Title: Rattus norvegicus Complex I assembly factor TMEM126B, mitochondrial (Tmem126b)

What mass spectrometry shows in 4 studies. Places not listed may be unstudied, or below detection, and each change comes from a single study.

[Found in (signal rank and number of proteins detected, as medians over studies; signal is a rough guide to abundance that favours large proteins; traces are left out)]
• heart: #2900 of 4600 (3 studies, 2400 to 4700)
• INS-1E cells: #5600 of 10000 (1 study)

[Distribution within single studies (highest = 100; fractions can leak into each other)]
• fractions of INS-1E cells: nucleus 100, membranes 85, whole 37

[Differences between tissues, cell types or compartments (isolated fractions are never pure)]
• Rattus norvegicus INS-1E cells | membrane fraction vs total lysate | 1.8x higher (n=3)
• Rattus norvegicus INS-1E cells | nucleus vs total lysate | 2.5x higher (n=3)